Felis catus PSPC1 (Paraspeckle component 1)

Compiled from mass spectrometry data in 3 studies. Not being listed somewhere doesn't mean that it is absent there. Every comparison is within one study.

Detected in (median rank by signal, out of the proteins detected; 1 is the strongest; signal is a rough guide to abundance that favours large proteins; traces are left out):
  brain: rank 650 of 1300 (1 study)
  oocytes: rank 1200 of 3200 (1 study)
  renal medulla: rank 1300 of 2400 (1 study)
  renal cortex: rank 1600 of 2600 (1 study)